**Cell-surface glycoproteins of human HFFF-TERT fibroblasts 90 minutes after vaccinia virus infection (1 to 255 of 2551)**

Human telomerase-immortalised foetal foreskin fibroblasts were infected with vaccinia virus strain WR at a multiplicity of five, and surface sialylated glycoproteins were biotinylated 90 minutes later. The labelled proteins were captured on streptavidin and quantified by tandem mass tag mass spectrometry. Vaccinia is a large DNA poxvirus that replicates in the cytoplasm and remodels the host cell surface as infection proceeds.

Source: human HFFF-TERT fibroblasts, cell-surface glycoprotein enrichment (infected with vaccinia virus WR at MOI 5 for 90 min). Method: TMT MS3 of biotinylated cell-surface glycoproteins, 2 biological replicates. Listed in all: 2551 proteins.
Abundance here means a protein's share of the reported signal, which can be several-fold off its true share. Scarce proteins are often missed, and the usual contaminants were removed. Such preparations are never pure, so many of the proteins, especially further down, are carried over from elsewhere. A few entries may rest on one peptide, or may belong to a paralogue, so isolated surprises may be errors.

| rank | gene | accession | protein name | amount (ppm) | known location |
| --- | --- | --- | --- | --- | --- |
| 1 | ANPEP | P15144 | Aminopeptidase N | 23000 | cell membrane |
| 2 | ITGB1 | P05556 | Integrin beta-1 | 20000 | cell membrane and cell projection |
| 3 | ALCAM | Q13740 | CD166 antigen | 17000 | cell membrane and cell projection |
| 4 | CSPG4 | Q6UVK1 | Chondroitin sulfate proteoglycan 4 | 16000 | cell membrane and apical cell membrane |
| 5 | CD44 | P16070 | CD44 antigen | 15000 | cell membrane and cell projection |
| 6 | ITGA1 | P56199 | Integrin alpha-1 | 13000 | membrane |
| 7 | LRP1 | Q07954 | Prolow-density lipoprotein receptor-related protein 1 | 12000 | cell membrane and membrane |
| 8 | EGFR | P00533 | Epidermal growth factor receptor | 11000 | cell membrane and endoplasmic reticulum |
| 9 | PDGFRB | P09619 | Platelet-derived growth factor receptor beta | 10000 | cell membrane and cytoplasmic vesicle |
| 10 | ITGAV | P06756 | Integrin alpha-V | 10000 | cell membrane and cell junction |
| 11 | PTK7 | Q13308 | Inactive tyrosine-protein kinase 7 | 10000 | membrane and cell junction |
| 12 | MCAM | P43121 | Cell surface glycoprotein MUC18 | 9200 | membrane |
| 13 | FN1 | P02751 | Fibronectin | 8300 | secreted and extracellular space |
| 14 | CD109 | Q6YHK3 | CD109 antigen | 8300 | cell membrane |
| 15 | SLC3A2 | P08195 | Amino acid transporter heavy chain SLC3A2 | 8200 | apical cell membrane and cell membrane |
| 16 | NRP1 | O14786 | Neuropilin-1 | 6800 | secreted and mitochondrion |
| 17 | FBLN2 | P98095 | Fibulin-2 | 6500 | secreted and extracellular space |
| 18 | PLXNA1 | Q9UIW2 | Plexin-A1 | 6400 | cell membrane |
| 19 | ITGA3 | P26006 | Integrin alpha-3 | 6300 | cell membrane and cell projection |
| 20 | PLXNB2 | O15031 | Plexin-B2 | 6000 | cell membrane |
| 21 | L1CAM | P32004 | Neural cell adhesion molecule L1 | 5800 | cell membrane and cell projection |
| 22 | MME | P08473 | Neprilysin | 5700 | cell membrane |
| 23 | DPP4 | P27487 | Dipeptidyl peptidase 4 | 5700 | secreted and cell membrane |
| 24 | ICAM1 | P05362 | Intercellular adhesion molecule 1 | 5600 | membrane |
| 25 | VASN | Q6EMK4 | Vasorin | 5500 | membrane and secreted |
| 26 | TFRC | P02786 | Transferrin receptor protein 1 | 5400 | cell membrane and melanosome |
| 27 | NECTIN3 | Q9NQS3 | Nectin-3 | 5200 | cell membrane and postsynaptic cell membrane |
| 28 | ITGA4 | P13612 | Integrin alpha-4 | 5100 | membrane |
| 29 | ABCC1 | P33527 | Multidrug resistance-associated protein 1 | 4900 | cell membrane and basolateral cell membrane |
| 30 | HLA-A | P04439 | HLA class I histocompatibility antigen, A alpha chain | 4900 | cell membrane and endoplasmic reticulum |
| 31 | PLXND1 | Q9Y4D7 | Plexin-D1 | 4900 | cell membrane and cell projection |
| 32 | FAP | Q12884 | Prolyl endopeptidase FAP | 4800 | cell surface and cell membrane |
| 33 | NPTN | Q9Y639 | Neuroplastin | 4800 | cell membrane and postsynaptic density |
| 34 | ITGA11 | Q9UKX5 | Integrin alpha-11 | 4700 | membrane |
| 35 | THBS1 | P07996 | Thrombospondin-1 | 4700 | secreted and cell surface |
| 36 | BSG | P35613 | Basigin | 4700 | melanosome and cell membrane |
| 37 | MRC2 | Q9UBG0 | C-type mannose receptor 2 | 4700 | membrane |
| 38 | ENG | P17813 | Endoglin | 4600 | cell membrane |
| 39 | FLNA | P21333 | Filamin-A | 4500 | cytoplasm and cell cortex |
| 40 | EPHA2 | P29317 | Ephrin type-A receptor 2 | 4500 | cell membrane and cell projection |
| 41 | PDGFRA | P16234 | Platelet-derived growth factor receptor alpha | 4400 | cell membrane and cell projection |
| 42 | ITGA2 | P17301 | Integrin alpha-2 | 4300 | membrane |
| 43 | ROBO2 | Q9HCK4 | Roundabout homolog 2 | 4300 | membrane |
| 44 | DDR2 | Q16832 | Discoidin domain-containing receptor 2 | 4300 | cell membrane |
| 45 | ITGA5 | P08648 | Integrin alpha-5 | 4200 | cell membrane and cell junction |
| 46 | FBLN1 | P23142 | Fibulin-1 | 4200 | secreted and extracellular space |
| 47 | ENPP1 | P22413 | Ectonucleotide pyrophosphatase/phosphodiesterase family member 1 | 4100 | cell membrane and basolateral cell membrane |
| 48 | MMP14 | P50281 | Matrix metalloproteinase-14 | 4100 | cell membrane and melanosome |
| 49 | RECK | O95980 | Reversion-inducing cysteine-rich protein with Kazal motifs | 4100 | cell membrane |
| 50 | MET | P08581 | Hepatocyte growth factor receptor | 4000 | membrane and secreted |
| 51 | MOXD1 | Q6UVY6 | DBH-like monooxygenase protein 1 | 4000 | endoplasmic reticulum |
| 52 | TRHDE | Q9UKU6 | Thyrotropin-releasing hormone-degrading ectoenzyme | 4000 | membrane |
| 53 | ECE1 | P42892 | Endothelin-converting enzyme 1 | 3900 | cell membrane |
| 54 | ABCC4 | O15439 | ATP-binding cassette sub-family C member 4 | 3900 | basolateral cell membrane and apical cell membrane |
| 55 | MYOF | Q9NZM1 | Myoferlin | 3800 | cell membrane and nucleus |
| 56 | AHNAK | Q09666 | Neuroblast differentiation-associated protein AHNAK | 3800 | nucleus |
| 57 | ANO6 | Q4KMQ2 | Anoctamin-6 | 3800 | cell membrane |
| 58 | DAG1 | Q14118 | Dystroglycan 1 | 3700 | secreted and extracellular space |
| 59 | CACNA2D1 | P54289 | Voltage-dependent calcium channel subunit alpha-2/delta-1 | 3600 | membrane and cell membrane |
| 60 | COL6A3 | P12111 | Collagen alpha-3(VI) chain | 3600 | secreted and extracellular space |
| 61 | SLC44A2 | Q8IWA5 | Choline transporter-like protein 2 | 3500 | cell membrane and mitochondrion |
| 62 | CDH13 | P55290 | Cadherin-13 | 3400 | cell membrane and cytoplasm |
| 63 | PTPRG | P23470 | Receptor-type tyrosine-protein phosphatase gamma | 3400 | membrane |
| 64 | ATP1B3 | P54709 | Sodium/potassium-transporting ATPase subunit beta-3 | 3400 | apical cell membrane and basolateral cell membrane |
| 65 | FAT1 | Q14517 | Protocadherin Fat 1 | 3400 | cell membrane and nucleus |
| 66 | CD248 | Q9HCU0 | Endosialin | 3300 | membrane |
| 67 | PCCA | P05165 | Propionyl-CoA carboxylase alpha chain, mitochondrial | 3300 | mitochondrion |
| 68 | JAG1 | P78504 | Protein jagged-1 | 3300 | membrane and cell membrane |
| 69 | ITGB3 | P05106 | Integrin beta-3 | 3200 | cell membrane and cell projection |
| 70 | ACTC1 | P68032 | Actin, alpha cardiac muscle 1 | 3200 | cytoplasm and cytoskeleton |
| 71 | SLC12A2 | P55011 | Solute carrier family 12 member 2 | 3200 | basolateral cell membrane |
| 72 | TUBA1B | P68363 | Tubulin alpha-1B chain | 3200 | cytoplasm and cytoskeleton |
| 73 | DCHS1 | Q96JQ0 | Protocadherin-16 | 3200 | cell membrane |
| 74 | ROBO1 | Q9Y6N7 | Roundabout homolog 1 | 3100 | cell membrane and cell projection |
| 75 | EPHB2 | P29323 | Ephrin type-B receptor 2 | 3100 | cell membrane and cell projection |
| 76 | PTPRA | P18433 | Receptor-type tyrosine-protein phosphatase alpha | 2900 | cell membrane and cell junction |
| 77 | CDH2 | P19022 | Cadherin-2 | 2900 | cell membrane and sarcolemma |
| 78 | DCBLD1 | Q8N8Z6 | Discoidin, CUB and LCCL domain-containing protein 1 | 2900 | membrane |
| 79 | MXRA8 | Q9BRK3 | Matrix remodeling-associated protein 8 | 2800 | cell membrane and cell junction |
| 80 | LDLR | P01130 | Low-density lipoprotein receptor | 2800 | cell membrane and membrane |
| 81 | ADCY9 | O60503 | Adenylate cyclase type 9 | 2800 | cell membrane |
| 82 | PTPRM | P28827 | Receptor-type tyrosine-protein phosphatase mu | 2800 | cell membrane |
| 83 | ITGA6 | P23229 | Integrin alpha-6 | 2700 | cell membrane |
| 84 | LRRC15 | Q8TF66 | Leucine-rich repeat-containing protein 15 | 2700 | cell membrane |
| 85 | KIRREL1 | Q96J84 | Kin of IRRE-like protein 1 | 2700 | cell membrane |
| 86 | ANXA2P2 | A6NMY6 | Putative annexin A2-like protein | 2600 | secreted and extracellular space |
| 87 | IGF2R | P11717 | Cation-independent mannose-6-phosphate receptor | 2600 | Golgi and endosome membrane |
| 88 | CD46 | P15529 | Membrane cofactor protein | 2500 | cytoplasmic vesicle and secretory vesicle |
| 89 | IL6ST | P40189 | Interleukin-6 receptor subunit beta | 2500 | cell membrane and secreted |
| 90 | ATP1B1 | P05026 | Sodium/potassium-transporting ATPase subunit beta-1 | 2500 | cell membrane and apical cell membrane |
| 91 | NT5E | P21589 | 5'-nucleotidase | 2400 | cell membrane |
| 92 | NEGR1 | Q7Z3B1 | Neuronal growth regulator 1 | 2400 | cell membrane |
| 93 | ITGB5 | P18084 | Integrin beta-5 | 2400 | cell membrane |
| 94 | NRP2 | O60462 | Neuropilin-2 | 2400 | membrane and secreted |
| 95 | ADGRE5 | P48960 | Adhesion G protein-coupled receptor E5 | 2400 | cell membrane and secreted |
| 96 | PKM | P14618 | Pyruvate kinase PKM | 2400 | cytoplasm and nucleus |
| 97 | PLXNA2 | O75051 | Plexin-A2 | 2300 | cell membrane |
| 98 | ATP2B1 | P20020 | Plasma membrane calcium-transporting ATPase 1 | 2300 | cell membrane and basolateral cell membrane |
| 99 | CEMIP2 | Q9UHN6 | Cell surface hyaluronidase CEMIP2 | 2300 | cell membrane |
| 100 | NOTCH2 | Q04721 | Neurogenic locus notch homolog protein 2 | 2300 | cell membrane and nucleus |
| 101 | UBC | P0CG48 | Polyubiquitin-C | 2200 | cytoplasm and nucleus |
| 102 | UNC5B | Q8IZJ1 | Netrin receptor UNC5B | 2200 | cell membrane and membrane raft |
| 103 | SLC12A6 | Q9UHW9 | Solute carrier family 12 member 6 | 2200 | cell membrane and basolateral cell membrane |
| 104 | THY1 | P04216 | Thy-1 membrane glycoprotein | 2200 | cell membrane |
| 105 | AXL | P30530 | Tyrosine-protein kinase receptor UFO | 2200 | cell membrane |
| 106 | TLN1 | Q9Y490 | Talin-1 | 2200 | cell projection and ruffle membrane |
| 107 | DCBLD2 | Q96PD2 | Discoidin, CUB and LCCL domain-containing protein 2 | 2100 | membrane |
| 108 | SIRPA | P78324 | Tyrosine-protein phosphatase non-receptor type substrate 1 | 2100 | membrane |
| 109 | CD55 | P08174 | Complement decay-accelerating factor | 2100 | cell membrane and secreted |
| 110 | CRIM1 | Q9NZV1 | Cysteine-rich motor neuron 1 protein | 2100 | secreted and cell membrane |
| 111 | IGF1R | P08069 | Insulin-like growth factor 1 receptor | 2000 | cell membrane |
| 112 | ADAM17 | P78536 | Disintegrin and metalloproteinase domain-containing protein 17 | 2000 | cell membrane |
| 113 | CD276 | Q5ZPR3 | CD276 antigen | 1900 | membrane |
| 114 | PLXNA3 | P51805 | Plexin-A3 | 1900 | cell membrane |
| 115 | PRKDC | P78527 | DNA-dependent protein kinase catalytic subunit | 1900 | nucleus and nucleolus |
| 116 | EPHB4 | P54760 | Ephrin type-B receptor 4 | 1900 | cell membrane |
| 117 | FZD1 | Q9UP38 | Frizzled-1 | 1900 | cell membrane |
| 118 | BCAM | P50895 | Basal cell adhesion molecule | 1900 | cell membrane |
| 119 | TMEM119 | Q4V9L6 | Transmembrane protein 119 | 1900 | cell membrane and cytoplasm |
| 120 | CD63 | P08962 | CD63 antigen | 1900 | cell membrane and lysosome |
| 121 | LAYN | Q6UX15 | Layilin | 1900 | membrane |
| 122 | ATP1A1 | P05023 | Sodium/potassium-transporting ATPase subunit alpha-1 | 1900 | cell membrane and basolateral cell membrane |
| 123 | ACACB | O00763 | Acetyl-CoA carboxylase 2 | 1800 | mitochondrion |
| 124 | INSR | P06213 | Insulin receptor | 1800 | cell membrane and late endosome |
| 125 | FGFR1 | P11362 | Fibroblast growth factor receptor 1 | 1800 | cell membrane and nucleus |
| 126 | PEAR1 | Q5VY43 | Platelet endothelial aggregation receptor 1 | 1800 | cell membrane and cell projection |
| 127 | SLC1A5 | Q15758 | Neutral amino acid transporter B(0) | 1800 | cell membrane and melanosome |
| 128 | NEO1 | Q92859 | Neogenin | 1800 | cell membrane |
| 129 | NFASC | O94856 | Neurofascin | 1800 | cell membrane and cell junction |
| 130 | ERBB2 | P04626 | Receptor tyrosine-protein kinase erbB-2 | 1800 | cell membrane and cell projection |
| 131 | SLC9A1 | P19634 | Sodium/hydrogen exchanger 1 | 1800 | cell membrane and basolateral cell membrane |
| 132 | MCCC1 | Q96RQ3 | Methylcrotonoyl-CoA carboxylase subunit alpha, mitochondrial | 1800 | mitochondrion |
| 133 | IGDCC4 | Q8TDY8 | Immunoglobulin superfamily DCC subclass member 4 | 1800 | cell membrane |
| 134 | KIT | P10721 | Mast/stem cell growth factor receptor Kit | 1700 | cell membrane and cytoplasm |
| 135 | PCDHGC3 | Q9UN70 | Protocadherin gamma-C3 | 1700 | cell membrane |
| 136 | ATP2B4 | P23634 | Plasma membrane calcium-transporting ATPase 4 | 1600 | cell membrane and cell projection |
| 137 | PCDH18 | Q9HCL0 | Protocadherin-18 | 1600 | cell membrane |
| 138 | COL1A1 | P02452 | Collagen alpha-1(I) chain | 1600 | secreted and extracellular space |
| 139 | COL1A2 | P08123 | Collagen alpha-2(I) chain | 1600 | secreted and extracellular space |
| 140 | TUBB3 | Q13509 | Tubulin beta-3 chain | 1600 | cytoplasm and cytoskeleton |
| 141 | ADAM10 | O14672 | Disintegrin and metalloproteinase domain-containing protein 10 | 1600 | cell membrane and Golgi |
| 142 | SLC4A2 | P04920 | Anion exchange protein 2 | 1600 | apical cell membrane and basolateral cell membrane |
| 143 | FAT4 | Q6V0I7 | Protocadherin Fat 4 | 1500 | membrane |
| 144 | CDH11 | P55287 | Cadherin-11 | 1500 | cell membrane |
| 145 | ANXA6 | P08133 | Annexin A6 | 1500 | cytoplasm and melanosome |
| 146 | ROR1 | Q01973 | Inactive tyrosine-protein kinase transmembrane receptor ROR1 | 1500 | membrane and cell projection |
| 147 | CHRM2 | P08172 | Muscarinic acetylcholine receptor M2 | 1500 | cell membrane and postsynaptic cell membrane |
| 148 | ITGA8 | P53708 | Integrin alpha-8 | 1500 | membrane and cell membrane |
| 149 | CLMP | Q9H6B4 | CXADR-like membrane protein | 1500 | cell junction and tight junction |
| 150 | SLC30A1 | Q9Y6M5 | Proton-coupled zinc antiporter SLC30A1 | 1500 | cell membrane and basolateral cell membrane |
| 151 | EPHA5 | P54756 | Ephrin type-A receptor 5 | 1500 | cell membrane and cell projection |
| 152 | CD99 | P14209 | CD99 antigen | 1500 | membrane |
| 153 | ANTXR1 | Q9H6X2 | Anthrax toxin receptor 1 | 1500 | cell membrane and cell projection |
| 154 | DSP | P15924 | Desmoplakin | 1500 | cell junction and desmosome |
| 155 | ATRN | O75882 | Attractin | 1500 | cell membrane and secreted |
| 156 | TPBG | Q13641 | Trophoblast glycoprotein | 1400 | cell membrane |
| 157 | FAM234A | Q9H0X4 | Protein FAM234A | 1400 | membrane |
| 158 | SLC6A6 | P31641 | Sodium- and chloride-dependent taurine transporter | 1400 | cell membrane |
| 159 | VCL | P18206 | Vinculin | 1400 | cell membrane and cell junction |
| 160 | SLC12A4 | Q9UP95 | Solute carrier family 12 member 4 | 1400 | cell membrane |
| 161 | NECTIN2 | Q92692 | Nectin-2 | 1400 | cell membrane |
| 162 | CD59 | P13987 | CD59 glycoprotein | 1400 | cell membrane and secreted |
| 163 | HSP90AA1 | P07900 | Heat shock protein HSP 90-alpha | 1400 | nucleus and cytoplasm |
| 164 | ADAM9 | Q13443 | Disintegrin and metalloproteinase domain-containing protein 9 | 1400 | cell membrane and secreted |
| 165 | APP | P05067 | Amyloid-beta precursor protein | 1400 | cell membrane and membrane |
| 166 | FZD7 | O75084 | Frizzled-7 | 1400 | cell membrane and endosome membrane |
| 167 | EFNB2 | P52799 | Ephrin-B2 | 1400 | cell membrane and cell junction |
| 168 | EEF1A2 | Q05639 | Elongation factor 1-alpha 2 | 1400 | endoplasmic reticulum |
| 169 | NID2 | Q14112 | Nidogen-2 | 1400 | secreted and extracellular space |
| 170 | SUSD5 | O60279 | Sushi domain-containing protein 5 | 1400 | membrane |
| 171 | PTPRJ | Q12913 | Receptor-type tyrosine-protein phosphatase eta | 1300 | cell membrane and cell projection |
| 172 | PRNP | P04156 | Major prion protein | 1300 | cell membrane and Golgi |
| 173 | MFGE8 | Q08431 | Lactadherin | 1300 | membrane and secreted |
| 174 | TKT | P29401 | Transketolase | 1300 |  |
| 175 | FAS | P25445 | Tumor necrosis factor receptor superfamily member 6 | 1300 | cell membrane and membrane raft |
| 176 | PTPRK | Q15262 | Receptor-type tyrosine-protein phosphatase kappa | 1300 | cell junction and adherens junction |
| 177 | IPO5 | O00410 | Importin-5 | 1300 | cytoplasm and nucleus |
| 178 | TENM3 | Q9P273 | Teneurin-3 | 1300 | cell membrane and cell projection |
| 179 | SLC2A3 | P11169 | Solute carrier family 2, facilitated glucose transporter member 3 | 1300 | cell membrane and perikaryon |
| 180 | ICAM5 | Q9UMF0 | Intercellular adhesion molecule 5 | 1200 | membrane |
| 181 | GPNMB | Q14956 | Transmembrane glycoprotein NMB | 1200 | cell membrane and melanosome membrane |
| 182 | FLRT3 | Q9NZU0 | Leucine-rich repeat transmembrane protein FLRT3 | 1200 | cell membrane and presynaptic cell membrane |
| 183 | CAND1 | Q86VP6 | Cullin-associated NEDD8-dissociated protein 1 | 1200 | cytoplasm and nucleus |
| 184 | ATP1A3 | P13637 | Sodium/potassium-transporting ATPase subunit alpha-3 | 1200 | cell membrane |
| 185 | PVR | P15151 | Poliovirus receptor | 1200 | cell membrane and secreted |
| 186 | SLC1A4 | P43007 | Neutral amino acid transporter A | 1200 | membrane and melanosome |
| 187 | LPAR1 | Q92633 | Lysophosphatidic acid receptor 1 | 1200 | cell surface and cell membrane |
| 188 | TNFRSF11B | O00300 | Tumor necrosis factor receptor superfamily member 11B | 1200 | secreted |
| 189 | TMEM30A | Q9NV96 | Cell cycle control protein 50A | 1200 | membrane and cell membrane |
| 190 | GAPDH | P04406 | Glyceraldehyde-3-phosphate dehydrogenase | 1200 | cytoplasm and cytosol |
| 191 | BMPR2 | Q13873 | Bone morphogenetic protein receptor type-2 | 1200 | cell membrane |
| 192 | CD58 | P19256 | Lymphocyte function-associated antigen 3 | 1200 | cell membrane |
| 193 | IGSF8 | Q969P0 | Immunoglobulin superfamily member 8 | 1200 | cell membrane |
| 194 | LNPEP | Q9UIQ6 | Leucyl-cystinyl aminopeptidase | 1200 | cell membrane and secreted |
| 195 | F3 | P13726 | Tissue factor | 1200 | membrane and secreted |
| 196 | ABCC3 | O15438 | ATP-binding cassette sub-family C member 3 | 1200 | basolateral cell membrane and basal cell membrane |
| 197 | EPHB3 | P54753 | Ephrin type-B receptor 3 | 1200 | cell membrane and cell projection |
| 198 | GPR176 | Q14439 | G-protein coupled receptor 176 | 1100 | cell membrane |
| 199 | EEF2 | P13639 | Elongation factor 2 | 1100 | cytoplasm and nucleus |
| 200 | SLC4A7 | Q9Y6M7 | Sodium bicarbonate cotransporter 3 | 1100 | basolateral cell membrane and apical cell membrane |
| 201 | GNAI2 | P04899 | Guanine nucleotide-binding protein G(i) subunit alpha-2 | 1100 | cytoplasm and cytoskeleton |
| 202 | LRP6 | O75581 | Low-density lipoprotein receptor-related protein 6 | 1100 | cell membrane and endoplasmic reticulum |
| 203 | SLC6A9 | P48067 | Sodium- and chloride-dependent glycine transporter 1 | 1100 | cell membrane |
| 204 | TGFBR2 | P37173 | TGF-beta receptor type-2 | 1100 | cell membrane and membrane raft |
| 205 | KPNB1 | Q14974 | Importin subunit beta-1 | 1100 | cytoplasm and nucleus |
| 206 | LGALS1 | P09382 | Galectin-1 | 1100 | secreted and extracellular space |
| 207 | FLT1 | P17948 | Vascular endothelial growth factor receptor 1 | 1100 | cell membrane and endosome |
| 208 | CD47 | Q08722 | Leukocyte surface antigen CD47 | 1100 | cell membrane |
| 209 | FLNC | Q14315 | Filamin-C | 1100 | cytoplasm and membrane |
| 210 | HSPA8 | P11142 | Heat shock cognate 71 kDa protein | 1100 | cytoplasm and melanosome |
| 211 | PTPRS | Q13332 | Receptor-type tyrosine-protein phosphatase S | 1100 | cell membrane and cell projection |
| 212 | ADGRA2 | Q96PE1 | Adhesion G protein-coupled receptor A2 | 1100 | cell membrane and cell projection |
| 213 | SCARF2 | Q96GP6 | Scavenger receptor class F member 2 | 1100 | membrane |
| 214 | SLC38A2 | Q96QD8 | Sodium-coupled neutral amino acid symporter 2 | 1000 | cell membrane |
| 215 | SLC2A1 | P11166 | Solute carrier family 2, facilitated glucose transporter member 1 | 1000 | cell membrane and melanosome |
| 216 | SERINC3 | Q13530 | Serine incorporator 3 | 1000 | cell membrane and Golgi |
| 217 | CDH6 | P55285 | Cadherin-6 | 1000 | cell membrane |
| 218 | SLC31A1 | O15431 | High affinity copper uptake protein 1 | 1000 | cell membrane and early endosome membrane |
| 219 | NCAM2 | O15394 | Neural cell adhesion molecule 2 | 1000 | cell membrane |
| 220 | HSPA5 | P11021 | Endoplasmic reticulum chaperone BiP | 1000 | endoplasmic reticulum and melanosome |
| 221 | AMIGO2 | Q86SJ2 | Amphoterin-induced protein 2 | 1000 | cell membrane and nucleus |
| 222 | MXRA5 | Q9NR99 | Matrix-remodeling-associated protein 5 | 1000 | secreted |
| 223 | GPC1 | P35052 | Glypican-1 | 1000 | cell membrane and endosome |
| 224 | ATP13A3 | Q9H7F0 | Polyamine-transporting ATPase 13A3 | 1000 | recycling endosome membrane and early endosome membrane |
| 225 | NTM | Q9P121 | Neurotrimin | 1000 | cell membrane |
| 226 | JAM3 | Q9BX67 | Junctional adhesion molecule C | 1000 | cell membrane and cell junction |
| 227 | FZD2 | Q14332 | Frizzled-2 | 1000 | membrane and cell membrane |
| 228 | ACE | P12821 | Angiotensin-converting enzyme | 1000 | cell membrane and cytoplasm |
| 229 | LDHA | P00338 | L-lactate dehydrogenase A chain | 1000 | cytoplasm |
| 230 | SLC8A1 | P32418 | Sodium/calcium exchanger 1 | 1000 | cell membrane |
| 231 | CD82 | P27701 | CD82 antigen | 1000 | cell membrane and cytoplasmic vesicle |
| 232 | F2R | P25116 | Proteinase-activated receptor 1 | 1000 | cell membrane |
| 233 | ENO1 | P06733 | Alpha-enolase | 990 | cytoplasm and cell membrane |
| 234 | NIBAN2 | Q96TA1 | Protein Niban 2 | 990 | cytoplasm and cytosol |
| 235 | NLGN1 | Q8N2Q7 | Neuroligin-1 | 970 | cell membrane and postsynaptic density |
| 236 | ANTXR2 | P58335 | Anthrax toxin receptor 2 | 970 | cell membrane and endoplasmic reticulum |
| 237 | PIEZO1 | Q92508 | Piezo-type mechanosensitive ion channel component 1 | 960 | endoplasmic reticulum and cell membrane |
| 238 | RFTN1 | Q14699 | Raftlin | 960 | cell membrane and cytoplasm |
| 239 | PTPRF | P10586 | Receptor-type tyrosine-protein phosphatase F | 950 | membrane |
| 240 | MMP2 | P08253 | 72 kDa type IV collagenase | 940 | secreted and extracellular space |
| 241 | EEF1A1P5 | Q5VTE0 | Putative elongation factor 1-alpha-like 3 | 930 | cytoplasm |
| 242 | MPZL1 | O95297 | Myelin protein zero-like protein 1 | 920 | membrane |
| 243 | WDR1 | O75083 | WD repeat-containing protein 1 | 910 | cytoplasm and cytoskeleton |
| 244 | SLC38A1 | Q9H2H9 | Sodium-coupled neutral amino acid symporter 1 | 910 | cell membrane |
| 245 | SLC7A5 | Q01650 | Large neutral amino acids transporter small subunit 1 | 910 | apical cell membrane and cell membrane |
| 246 | PPIA | P62937 | Peptidyl-prolyl cis-trans isomerase A | 900 | cytoplasm and secreted |
| 247 | PLPP3 | O14495 | Phospholipid phosphatase 3 | 900 | cell membrane and basolateral cell membrane |
| 248 | SLC25A3 | Q00325 | Solute carrier family 25 member 3 | 900 | mitochondrion |
| 249 | CD151 | P48509 | CD151 antigen | 890 | cell membrane |
| 250 | FASN | P49327 | Fatty acid synthase | 880 | cytoplasm and melanosome |
| 251 | SFRP1 | Q8N474 | Secreted frizzled-related protein 1 | 870 | secreted |
| 252 | SLC7A1 | P30825 | High affinity cationic amino acid transporter 1 | 870 | cell membrane |
| 253 | EFNB1 | P98172 | Ephrin-B1 | 860 | cell membrane and membrane raft |
| 254 | TNC | P24821 | Tenascin | 840 | secreted and extracellular space |
| 255 | PCOLCE | Q15113 | Procollagen C-endopeptidase enhancer 1 | 840 | secreted |

At this early point the list looks like an ordinary fibroblast surface. It is led by aminopeptidase N, integrin beta-1, ALCAM, CSPG4 and CD44, with PDGFRB, EGFR and neuropilin-1 close behind. Secreted matrix proteins such as fibronectin and fibulins, which cling to the cell surface, are also captured.